== Gallus gallus Cytokine-like nuclear factor N-PAC (GLYR1) ==

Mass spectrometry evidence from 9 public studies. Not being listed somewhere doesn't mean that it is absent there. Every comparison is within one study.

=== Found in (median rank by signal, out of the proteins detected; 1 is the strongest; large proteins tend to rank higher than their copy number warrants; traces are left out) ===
  bursa of Fabricius (Gallus gallus with Reticuloendotheliosis virus)  rank 920 of 5600 (1 study)
  chondrogenic micromass culture  rank 1600 of 5900 (1 study)
  DT40 cells  rank 2000 of 5100 (2 studies, 2000 to 2100)
  midbrain  rank 2200 of 5800 (1 study)
  brain  rank 2600 of 6300 (1 study)
  liver  rank 2700 of 5300 (1 study)

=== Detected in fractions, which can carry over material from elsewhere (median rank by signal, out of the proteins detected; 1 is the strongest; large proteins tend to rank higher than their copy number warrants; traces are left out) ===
  cultured cells, chromosome scaffold  rank 64 of 300 (1 study)
  DT40 cells, chromatin  rank 690 of 4200 (1 study)

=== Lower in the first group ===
  chondrogenic micromass cultures from chicken embryonic limb bud chondroprogenitor cells; day 15 vs day 1 of chondrogenic culture: 2.1-fold (n=3)
  chondrogenic micromass cultures from chicken embryonic limb bud chondroprogenitor cells; day 6 vs day 1 of chondrogenic culture: 1.5-fold (n=3)

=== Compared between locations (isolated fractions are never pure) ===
  Gallus gallus embryo cells; migrasomes (collagen) vs cell body: 2.1-fold lower (n=3)
  Gallus gallus embryo cells; migrasomes (trypsin) vs cell body: 2-fold lower (n=2)